# Lipid species in fasting human blood plasma before a control-fat test meal

Healthy adults took part in a crossover nutrition study, and blood plasma was drawn in the fasted state just before they ate a test meal made with a control fat blend of corn, safflower, sunflower and olive oils. Lipids were extracted with methanol and methyl tert-butyl ether and measured by reversed-phase liquid chromatography with positive-mode electrospray mass spectrometry. Amounts were estimated against one spiked internal standard per lipid class.

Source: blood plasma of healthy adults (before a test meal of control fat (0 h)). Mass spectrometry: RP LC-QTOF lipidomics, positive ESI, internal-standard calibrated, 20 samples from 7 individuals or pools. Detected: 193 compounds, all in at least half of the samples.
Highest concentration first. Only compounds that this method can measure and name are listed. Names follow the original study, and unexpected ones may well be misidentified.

Rank	Name	Found in
1	PC 34:2	20/20
2	PC 36:2	20/20
3	TG 52:2	20/20
4	TG 52:3	20/20
5	PC 36:4	20/20
6	PC 34:1	20/20
7	PC 38:4	20/20
8	PC 36:3	20/20
9	PC 38:6	20/20
10	TG 52:4	20/20
11	TG 50:2	20/20
12	CE 18:2	20/20
13	SM 34:1;O2	20/20
14	TG 54:4	20/20
15	TG 54:3	20/20
16	TG 50:1	20/20
17	PC 38:5	20/20
18	TG 54:5	20/20
19	TG 50:3	20/20
20	CE 20:4	20/20
21	PC 38:3	20/20
22	LPC 16:0	20/20
23	PC 36:1	20/20
24	TG 48:1	20/20
25	CE 16:0	20/20
26	SM 42:2;O2	20/20
27	SM 36:2;O2	20/20
28	PC 40:6	20/20
29	TG 54:2	20/20
30	SM 40:1;O2	20/20
31	TG 56:6	20/20
32	TG 52:1	20/20
33	TG 56:7	20/20
34	PC O-38:5	20/20
35	PC 32:1	20/20
36	PC 34:3	20/20
37	TG 54:6	20/20
38	PC 36:5	20/20
39	LPC 18:2	20/20
40	PC 32:0	20/20
41	TG 48:2	20/20
42	SM 42:3;O2	20/20
43	SM 36:1;O2	20/20
44	LPC 18:0	20/20
45	PC P-36:4 or PC O-36:5	20/20
46	PC 40:5	20/20
47	TG 56:5	20/20
48	TG 51:2	20/20
49	TG 52:5	20/20
50	PC 35:2	20/20
51	SM 40:2;O2	20/20
52	SM 42:1;O2	20/20
53	SM 38:1;O2	20/20
54	SM 34:2;O2	20/20
55	LPC 18:1	20/20
56	CE 18:1	20/20
57	PC 30:0	20/20
58	PC 40:7	20/20
59	PC P-34:2 or PC O-34:3	20/20
60	SM 32:1;O2	20/20
61	PC O-38:4	20/20
62	TG 53:3	20/20
63	TG 51:3	20/20
64	SM 41:1;O2	20/20
65	TG 50:4	20/20
66	TG 53:2	20/20
67	PC 33:2	20/20
68	TG 48:0	20/20
69	PC O-38:6 or PC P-38:5	20/20
70	SM 38:2;O2	20/20
71	PC 33:1	20/20
72	TG 56:8	20/20
73	PC 32:2	20/20
74	SM 41:2;O2	20/20
75	PC O-34:2	20/20
76	SM 33:1;O2	20/20
77	Cholesterol	20/20
78	PC 35:1	20/20
79	TG 49:1	20/20
80	TG 48:3	20/20
81	SM 34:0	20/20
82	TG 49:2	20/20
83	SM 39:1;O2	20/20
84	TG 53:4	20/20
85	TG 56:4	20/20
86	PC 34:0	20/20
87	TG 64:2	20/20
88	Cer 42:1;O2	20/20
89	LPC 20:4	20/20
90	TG 50:0	20/20
91	PC 40:4	20/20
92	PC 37:4	20/20
93	TG 46:1	20/20
94	TG 46:0	20/20
95	CE 22:6	20/20
96	DG 36:3	20/20
97	TG 62:2	20/20
98	PC 38:2	20/20
99	PC O-32:0	20/20
100	DG 36:2	20/20
101	CE 18:3	20/20
102	TG 51:1	20/20
103	PC O-40:7	20/20
104	TG 54:7	20/20
105	TG 54:1	20/20
106	PC 35:4	20/20
107	TG 56:3	20/20
108	PC O-38:7 or PC P-38:6	20/20
109	CE 20:5	19/20
110	TG 58:8	20/20
111	Hex2Cer 34:1;O2	20/20
112	PE 38:4	20/20
113	PC P-40:4 or PC O-40:5	20/20
114	SM 40:0;O2	20/20
115	PE P-36:4 or PE O-36:5	20/20
116	PC O-36:3	20/20
117	CE 20:3	20/20
118	TG 51:4	20/20
119	PC 34:4	20/20
120	TG 46:2	20/20
121	TG 58:9	20/20
122	PC 35:3	20/20
123	PC O-44:5 or PC P-44:4	20/20
124	Cer 42:2;O2	19/20
125	PC O-36:2	20/20
126	TG 52:6	20/20
127	SM 43:2;O2	20/20
128	PC P-42:4 or PC O-42:5	20/20
129	LPC 20:3	20/20
130	PC 40:8	20/20
131	PE 36:4	20/20
132	TG 52:0	20/20
133	TG 48:4	20/20
134	PC 31:0	20/20
135	TG 56:2	20/20
136	PC O-36:6	20/20
137	PE 36:2	20/20
138	PC P-40:3 or PC O-40:4	20/20
139	PE O-38:6	20/20
140	Cer 41:1;O2	20/20
141	PC 37:5	20/20
142	CE 16:1	19/20
143	TG 50:5	20/20
144	PE 38:6	20/20
145	TG 44:0	20/20
146	PC O-40:6 or PC P-40:5	20/20
147	TG 49:3	20/20
148	PC 33:0	20/20
149	TG 46:3	20/20
150	TG 56:9	20/20
151	TG 58:6	20/20
152	DG 34:2	20/20
153	TG 44:1	20/20
154	PC 37:2	20/20
155	DG 34:1	20/20
156	PC O-42:6 or PC P-42:5	19/20
157	LPC 16:1	20/20
158	TG 58:3	19/20
159	PE P-38:4 or PE O-38:5	19/20
160	DG 36:4	20/20
161	TG 58:2	20/20
162	TG 53:1	20/20
163	Cer 40:1;O2	16/20
164	TG 49:0	20/20
165	LPE 22:3	20/20
166	TG 58:10	18/20
167	PC 36:6	20/20
168	PC 38:7	20/20
169	PC 37:6	20/20
170	CE 22:2	18/20
171	SM 43:1;O2	17/20
172	SM 36:0;O2	18/20
173	TG 58:5	15/20
174	PC O-40:7 or PC P-40:6	20/20
175	PC 38:1	20/20
176	TG 60:3	18/20
177	TG 44:2	19/20
178	TG 56:1	19/20
179	TG 54:8	16/20
180	SM 32:2;O2	20/20
181	TG 42:0	14/20
182	TG 48:5	14/20
183	SM 36:3;O2	14/20
184	TG 54:0	19/20
185	TG 58:4	14/20
186	TG 51:5	12/20
187	SM 30:1;O2	13/20
188	TG 50:6	11/20
189	TG 40:0	10/20
190	TG 58:1	14/20
191	TG 60:2	17/20
192	DG 36:5	10/20
193	PC 28:0	14/20

Linoleate-containing phosphatidylcholines PC 34:2 and 36:2 lead the list, closely followed by the triacylglycerols TG 52:2 and 52:3 and by PC 36:4, with sphingomyelin SM 34:1 further down. Cholesteryl esters and free cholesterol, which are among the most abundant lipids in human plasma, rank lower than expected, likely because of how they ionize in this mode and how they were calibrated. The 20 samples are repeat test days from 7 individuals.